## Danio rerio Pre-mRNA-processing factor 19 (prp19) [Q7ZV92]

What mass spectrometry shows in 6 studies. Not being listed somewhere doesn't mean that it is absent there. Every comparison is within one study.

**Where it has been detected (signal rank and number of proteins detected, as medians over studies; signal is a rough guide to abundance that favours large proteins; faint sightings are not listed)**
- embryo  no. 660 of 7700 (1 study)
- liver  no. 740 of 5200 (1 study)
- larva  no. 660 of 3700 (2 studies, 530 to 790)
- endothelial cells  no. 500 of 2000 (1 study)
- larval trunk  no. 1900 of 5700 (1 study)